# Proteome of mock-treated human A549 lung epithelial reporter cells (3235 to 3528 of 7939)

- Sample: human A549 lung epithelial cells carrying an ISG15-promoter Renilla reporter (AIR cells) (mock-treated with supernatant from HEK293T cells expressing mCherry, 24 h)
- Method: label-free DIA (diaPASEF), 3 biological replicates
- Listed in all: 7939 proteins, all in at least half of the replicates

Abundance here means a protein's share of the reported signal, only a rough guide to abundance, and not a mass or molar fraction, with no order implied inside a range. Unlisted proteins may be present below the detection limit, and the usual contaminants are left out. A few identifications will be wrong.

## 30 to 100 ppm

| Symbol | Description |
| --- | --- |
| ABCB8 | Mitochondrial potassium channel ATP-binding subunit |
| ABHD15 | Protein ABHD15 |
| ABI2 | Abl interactor 2 |
| ACSF2 | Medium-chain acyl-CoA ligase ACSF2, mitochondrial |
| ADAM9 | Disintegrin and metalloproteinase domain-containing protein 9 |
| ADH1C | Alcohol dehydrogenase 1C |
| AFG3L2 | Mitochondrial inner membrane m-AAA protease component AFG3L2 |
| AGO2 | Protein argonaute-2 |
| AIMP2 | Aminoacyl tRNA synthase complex-interacting multifunctional protein 2 |
| AMDHD2 | N-acetylglucosamine-6-phosphate deacetylase |
| ANK3 | Ankyrin-3 |
| ANKFY1 | Rabankyrin-5 |
| AP1S2 | AP-1 complex subunit sigma-2 |
| AQR | RNA helicase aquarius |
| ARFGAP1 | ADP-ribosylation factor GTPase-activating protein 1 |
| ARFGEF2 | Brefeldin A-inhibited guanine nucleotide-exchange protein 2 |
| ARHGAP35 | Rho GTPase-activating protein 35 |
| ARPIN | Arpin |
| ASMTL | Probable bifunctional dTTP/UTP pyrophosphatase/methyltransferase protein |
| ATF7 | Cyclic AMP-dependent transcription factor ATF-7 |
| ATG101 | Autophagy-related protein 101 |
| ATG13 | Autophagy-related protein 13 |
| ATP2C1 | Calcium-transporting ATPase type 2C member 1 |
| ATP5IF1 | ATPase inhibitor, mitochondrial |
| AUP1 | Lipid droplet-regulating VLDL assembly factor AUP1 |
| BCAR1 | Breast cancer anti-estrogen resistance protein 1 |
| BNIP1 | Vesicle transport protein SEC20 |
| BPNT2 | Golgi-resident adenosine 3',5'-bisphosphate 3'-phosphatase |
| C3orf33 | Protein C3orf33 |
| CARS2 | Probable cysteine--tRNA ligase, mitochondrial |
| CBX4 | E3 SUMO-protein ligase CBX4 |
| CCNB1 | G2/mitotic-specific cyclin-B1 |
| CCPG1 | Cell cycle progression protein 1 |
| CDK11A | Cyclin-dependent kinase 11A |
| CEBPZ | CCAAT/enhancer-binding protein zeta |
| CERS2 | Ceramide synthase 2 |
| CFDP1 | Craniofacial development protein 1 |
| CHAF1B | Chromatin assembly factor 1 subunit B |
| CHCHD1 | Small ribosomal subunit protein mS37 |
| CHD3 | Chromodomain-helicase-DNA-binding protein 3 |
| CHMP4A | Charged multivesicular body protein 4a |
| CHMP4C | Charged multivesicular body protein 4c |
| CIAO3 | Cytosolic iron-sulfur assembly component 3 |
| COG2 | Conserved oligomeric Golgi complex subunit 2 |
| CORO7 | Coronin-7 |
| COX5B | Cytochrome c oxidase subunit 5B, mitochondrial |
| CRELD2 | Protein disulfide isomerase CRELD2 |
| CRLF3 | Cytokine receptor-like factor 3 |
| CTDSP1 | Carboxy-terminal domain RNA polymerase II polypeptide A small phosphatase 1 |
| CYREN | Cell cycle regulator of non-homologous end joining |
| CZIB | CXXC motif containing zinc binding protein |
| DBR1 | Lariat debranching enzyme |
| DCAF5 | DDB1- and CUL4-associated factor 5 |
| DHCR24 | Delta(24)-sterol reductase |
| DHCR7 | 7-dehydrocholesterol reductase |
| DHRS4 | Dehydrogenase/reductase SDR family member 4 |
| DHX16 | Pre-mRNA-splicing factor ATP-dependent RNA helicase DHX16 |
| DIP2B | Disco-interacting protein 2 homolog B |
| DLGAP4 | Disks large-associated protein 4 |
| DMAC2L | ATP synthase subunit s, mitochondrial |
| DOCK5 | Dedicator of cytokinesis protein 5 |
| DOLPP1 | Dolichyldiphosphatase 1 |
| DPH6 | Diphthine--ammonia ligase |
| DYRK1A | Dual specificity tyrosine-phosphorylation-regulated kinase 1A |
| EEF1AKMT4 | EEF1A lysine methyltransferase 4 |
| EHBP1 | EH domain-binding protein 1 |
| EIF4G3 | Eukaryotic translation initiation factor 4 gamma 3 |
| ELP3 | Elongator complex protein 3 |
| ENSA | Alpha-endosulfine |
| EPB41L2 | Band 4.1-like protein 2 |
| EPB41L5 | Band 4.1-like protein 5 |
| EPDR1 | Mammalian ependymin-related protein 1 |
| EXOC3 | Exocyst complex component 3 |
| FAM210A | Protein FAM210A |
| FBLIM1 | Filamin-binding LIM protein 1 |
| FBXO30 | F-box only protein 30 |
| FHOD1 | FH1/FH2 domain-containing protein 1 |
| FKBP10 | Peptidyl-prolyl cis-trans isomerase FKBP10 |
| FMC1 | Protein FMC1 homolog |
| FRMD8 | FERM domain-containing protein 8 |
| FXN | Frataxin, mitochondrial |
| GABRB3 | Gamma-aminobutyric acid receptor subunit beta-3 |
| GAN | Gigaxonin |
| GATAD2A | Transcriptional repressor p66-alpha |
| GATAD2B | Transcriptional repressor p66-beta |
| GATD1 | Glutamine amidotransferase-like class 1 domain-containing protein 1 |
| GDE1 | Glycerophosphodiester phosphodiesterase 1 |
| GDI1 | Rab GDP dissociation inhibitor alpha |
| GDPD1 | Lysophospholipase D GDPD1 |
| GGA2 | ADP-ribosylation factor-binding protein GGA2 |
| GGACT | Gamma-glutamylaminecyclotransferase |
| GK | Glycerol kinase |
| GLE1 | mRNA export factor GLE1 |
| GOLGB1 | Golgin subfamily B member 1 |
| GOLM1 | Golgi membrane protein 1 |
| GPD1L | Glycerol-3-phosphate dehydrogenase 1-like protein |
| GPN1 | GPN-loop GTPase 1 |
| GPR39 | G-protein coupled receptor 39 |
| GTF3C1 | General transcription factor 3C polypeptide 1 |
| GTF3C4 | General transcription factor 3C polypeptide 4 |
| GYS1 | Glycogen [starch] synthase, muscle |
| H1-0 | Histone H1.0 |
| HIRIP3 | HIRA-interacting protein 3 |
| HMGCL | Hydroxymethylglutaryl-CoA lyase, mitochondrial |
| HOMER3 | Homer protein homolog 3 |
| HPCAL1 | Hippocalcin-like protein 1 |
| HSP90AA4P | Putative heat shock protein HSP 90-alpha A4 |
| IGF2R | Cation-independent mannose-6-phosphate receptor |
| IGSF3 | Immunoglobulin superfamily member 3 |
| INO80C | INO80 complex subunit C |
| IPO8 | Importin-8 |
| IVNS1ABP | Influenza virus NS1A-binding protein |
| JMJD6 | Bifunctional arginine demethylase and lysyl-hydroxylase JMJD6 |
| KAT7 | Histone acetyltransferase KAT7 |
| KCTD5 | BTB/POZ domain-containing protein KCTD5 |
| KIF11 | Kinesin-like protein KIF11 |
| KRT20 | Keratin, type I cytoskeletal 20 |
| LAMA5 | Laminin subunit alpha-5 |
| LARP7 | La-related protein 7 |
| LGALS3BP | Galectin-3-binding protein |
| LGALS9 | Galectin-9 |
| LIN7A | Protein lin-7 homolog A |
| LLGL2 | LLGL scribble cell polarity complex component 2 |
| LTV1 | Protein LTV1 homolog |
| LUZP1 | Leucine zipper protein 1 |
| MAK16 | Protein MAK16 homolog |
| MALT1 | Mucosa-associated lymphoid tissue lymphoma translocation protein 1 |
| MAN2A1 | Alpha-mannosidase 2 |
| MAN2B1 | Lysosomal alpha-mannosidase |
| MAP1S | Microtubule-associated protein 1S |
| MAPK1 | Mitogen-activated protein kinase 1 |
| MED17 | Mediator of RNA polymerase II transcription subunit 17 |
| MED24 | Mediator of RNA polymerase II transcription subunit 24 |
| MELK | Maternal embryonic leucine zipper kinase |
| MGLL | Monoglyceride lipase |
| MKI67 | Proliferation marker protein Ki-67 |
| MLYCD | Malonyl-CoA decarboxylase, mitochondrial |
| MON2 | Protein MON2 homolog |
| MRPL3 | Large ribosomal subunit protein uL3m |
| MRPS18B | Small ribosomal subunit protein mS40 |
| MRPS33 | Small ribosomal subunit protein mS33 |
| MTFP1 | Mitochondrial fission process protein 1 |
| MTHFS | 5-formyltetrahydrofolate cyclo-ligase |
| MTIF2 | Translation initiation factor IF-2, mitochondrial |
| MTPAP | Poly(A) RNA polymerase, mitochondrial |
| MTUS1 | Microtubule-associated tumor suppressor 1 |
| MYH14 | Myosin-14 |
| MYO5A | Unconventional myosin-Va |
| NAGPA | N-acetylglucosamine-1-phosphodiester alpha-N-acetylglucosaminidase |
| NANP | N-acylneuraminate-9-phosphatase |
| NARF | Nuclear prelamin A recognition factor |
| NAT9 | Alpha/beta-tubulin-N-acetyltransferase 9 |
| NDUFA11 | NADH dehydrogenase [ubiquinone] 1 alpha subcomplex subunit 11 |
| NDUFB7 | NADH dehydrogenase [ubiquinone] 1 beta subcomplex subunit 7 |
| NELFB | Negative elongation factor B |
| NFE2L2 | Nuclear factor erythroid 2-related factor 2 |
| NGLY1 | Peptide-N(4)-(N-acetyl-beta-glucosaminyl)asparagine amidase |
| NNT | NAD(P) transhydrogenase, mitochondrial |
| NOL12 | Nucleolar protein 12 |
| NOP14 | Nucleolar protein 14 |
| NOP53 | Ribosome biogenesis protein NOP53 |
| NSA2 | Ribosome biogenesis protein NSA2 homolog |
| NSDHL | Sterol-4-alpha-carboxylate 3-dehydrogenase, decarboxylating |
| NSMCE1 | Non-structural maintenance of chromosomes element 1 homolog |
| NSMCE3 | Non-structural maintenance of chromosomes element 3 homolog |
| NUDT15 | Nucleotide triphosphate diphosphatase NUDT15 |
| NUMBL | Numb-like protein |
| NXN | Nucleoredoxin |
| OGFOD2 | 2-oxoglutarate and iron-dependent oxygenase domain-containing protein 2 |
| OGFR | Opioid growth factor receptor |
| OS9 | Protein OS-9 |
| PAAF1 | Proteasomal ATPase-associated factor 1 |
| PAK1 | Serine/threonine-protein kinase PAK 1 |
| PAPSS1 | Bifunctional 3'-phosphoadenosine 5'-phosphosulfate synthase 1 |
| PBX2 | Pre-B-cell leukemia transcription factor 2 |
| PCBD2 | Pterin-4-alpha-carbinolamine dehydratase 2 |
| PCYT1A | Choline-phosphate cytidylyltransferase A |
| PDCD2L | Programmed cell death protein 2-like |
| PDCL | Phosducin-like protein |
| PGAP4 | GPI-N-acetylgalactosamine transferase PGAP4 |
| PGGT1B | Geranylgeranyl transferase type-1 subunit beta |
| PIGO | GPI ethanolamine phosphate transferase 3, catalytic subunit |
| PLBD2 | Putative phospholipase B-like 2 |
| PLK1 | Serine/threonine-protein kinase PLK1 |
| PLOD3 | Multifunctional procollagen lysine hydroxylase and glycosyltransferase LH3 |
| POGLUT3 | Protein O-glucosyltransferase 3 |
| POLA1 | DNA polymerase alpha catalytic subunit |
| POLR3C | DNA-directed RNA polymerase III subunit RPC3 |
| POP1 | Ribonucleases P/MRP protein subunit POP1 |
| PPP1R2 | Protein phosphatase inhibitor 2 |
| PPP3CB | Serine/threonine-protein phosphatase 2B catalytic subunit beta isoform |
| PRCC | Proline-rich protein PRCC |
| PRDM10 | PR domain zinc finger protein 10 |
| PRKAG1 | 5'-AMP-activated protein kinase subunit gamma-1 |
| PSMG2 | Proteasome assembly chaperone 2 |
| PTDSS2 | Phosphatidylserine synthase 2 |
| PTPN2 | Tyrosine-protein phosphatase non-receptor type 2 |
| PTPN6 | Tyrosine-protein phosphatase non-receptor type 6 |
| PUDP | Pseudouridine-5'-phosphatase |
| QTRT2 | Queuine tRNA-ribosyltransferase accessory subunit 2 |
| R3HCC1 | R3H and coiled-coil domain-containing protein 1 |
| RAB11FIP1 | Rab11 family-interacting protein 1 |
| RAB3GAP1 | Rab3 GTPase-activating protein catalytic subunit |
| RABGGTA | Geranylgeranyl transferase type-2 subunit alpha |
| RABL6 | Rab-like protein 6 |
| RANBP9 | Ran-binding protein 9 |
| RAPGEF6 | Rap guanine nucleotide exchange factor 6 |
| RBBP4 | Histone-binding protein RBBP4 |
| RBCK1 | RanBP-type and C3HC4-type zinc finger-containing protein 1 |
| RCCD1 | RCC1 domain-containing protein 1 |
| REL | Proto-oncogene c-Rel |
| RETREG3 | Reticulophagy regulator 3 |
| RFC1 | Replication factor C subunit 1 |
| RFTN1 | Raftlin |
| RINT1 | RAD50-interacting protein 1 |
| RIPK1 | Receptor-interacting serine/threonine-protein kinase 1 |
| RNF141 | RING finger protein 141 |
| RNF187 | E3 ubiquitin-protein ligase RNF187 |
| RNF213 | E3 ubiquitin-protein ligase RNF213 |
| RNF25 | E3 ubiquitin-protein ligase RNF25 |
| RRAGC | Ras-related GTP-binding protein C |
| RUSF1 | RUS family member 1 |
| S100A9 | Protein S100-A9 |
| SAMM50 | Sorting and assembly machinery component 50 homolog |
| SAV1 | Protein salvador homolog 1 |
| SCAF11 | Protein SCAF11 |
| SDE2 | Splicing regulator SDE2 |
| SEZ6L2 | Seizure 6-like protein 2 |
| SF3B4 | Splicing factor 3B subunit 4 |
| SKIC3 | Superkiller complex protein 3 |
| SLBP | Histone RNA hairpin-binding protein |
| SLC25A17 | Peroxisomal membrane protein PMP34 |
| SLC2A6 | Solute carrier family 2, facilitated glucose transporter member 6 |
| SLC30A1 | Proton-coupled zinc antiporter SLC30A1 |
| SLC30A9 | Proton-coupled zinc antiporter SLC30A9, mitochondrial |
| SLC44A1 | Choline transporter-like protein 1 |
| SLFN5 | Schlafen family member 5 |
| SMARCA2 | SWI/SNF-related matrix-associated actin-dependent regulator of chromatin subfamily A member 2 |
| SMIM12 | Small integral membrane protein 12 |
| SNX17 | Sorting nexin-17 |
| SNX5 | Sorting nexin-5 |
| SPRYD7 | SPRY domain-containing protein 7 |
| SRPRA | Signal recognition particle receptor subunit alpha |
| SRSF9 | Serine/arginine-rich splicing factor 9 |
| STAG2 | Cohesin subunit SA-2 |
| STARD4 | StAR-related lipid transfer protein 4 |
| STIM1 | Stromal interaction molecule 1 |
| STXBP3 | Syntaxin-binding protein 3 |
| STXBP4 | Syntaxin-binding protein 4 |
| SUGP1 | SURP and G-patch domain-containing protein 1 |
| SURF2 | Surfeit locus protein 2 |
| SUZ12 | Polycomb protein SUZ12 |
| SYMPK | Symplekin |
| SYNJ2 | Synaptojanin-2 |
| SYNPO2 | Synaptopodin-2 |
| TARBP2 | RISC-loading complex subunit TARBP2 |
| TBC1D4 | TBC1 domain family member 4 |
| TBL1XR1 | F-box-like/WD repeat-containing protein TBL1XR1 |
| TEFM | Transcription elongation factor, mitochondrial |
| TERF2IP | Telomeric repeat-binding factor 2-interacting protein 1 |
| TMEM223 | Transmembrane protein 223 |
| TMEM65 | Transmembrane protein 65 |
| TOR1B | Torsin-1B |
| TRADD | Tumor necrosis factor receptor type 1-associated DEATH domain protein |
| TRAPPC1 | Trafficking protein particle complex subunit 1 |
| TRAPPC12 | Trafficking protein particle complex subunit 12 |
| TRIM47 | E3 ubiquitin-protein ligase TRIM47 |
| TRIM65 | E3 ubiquitin-protein ligase TRIM65 |
| TRIML2 | Probable E3 ubiquitin-protein ligase TRIML2 |
| TRIP4 | Activating signal cointegrator 1 |
| TSR3 | 18S rRNA aminocarboxypropyltransferase |
| TTL | Tubulin--tyrosine ligase |
| TTLL4 | Tubulin monoglutamylase TTLL4 |
| UACA | Uveal autoantigen with coiled-coil domains and ankyrin repeats |
| UBA6 | Ubiquitin-like modifier-activating enzyme 6 |
| UBE4B | Ubiquitin conjugation factor E4 B |
| UBXN1 | UBX domain-containing protein 1 |
| UBXN4 | UBX domain-containing protein 4 |
| USP32 | Ubiquitin carboxyl-terminal hydrolase 32 |
| USP8 | Ubiquitin carboxyl-terminal hydrolase 8 |
| UTP14A | U3 small nucleolar RNA-associated protein 14 homolog A |
| UTP4 | U3 small nucleolar RNA-associated protein 4 homolog |
| WASH6P | WAS protein family homolog 6 |
| WDHD1 | WD repeat and HMG-box DNA-binding protein 1 |
| WDR3 | WD repeat-containing protein 3 |
| WDR41 | WD repeat-containing protein 41 |
| XPC | DNA repair protein complementing XP-C cells |
| Y-FGCZCont00057 |  |
| Y-FGCZCont00333 |  |
| Y-FGCZCont00349 |  |
| YIPF3 | Protein YIPF3 |
| ZNF143 | Zinc finger protein 143 |
| ZNF581 | Zinc finger protein 581 |
| ZW10 | Centromere/kinetochore protein zw10 homolog |